hp1bp3 (Heterochromatin protein 1-binding protein 3), Xenopus tropicalis [A0A803JS91]

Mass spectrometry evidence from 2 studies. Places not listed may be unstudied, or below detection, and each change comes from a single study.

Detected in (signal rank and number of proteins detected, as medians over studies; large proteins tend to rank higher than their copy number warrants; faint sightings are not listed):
- toe tip — no. 260 of 2300 (1 study)
- toe tip with claw — no. 260 of 2100 (1 study)
- back skin — no. 330 of 2100 (1 study)
- embryo — no. 1200 of 1900 (1 study)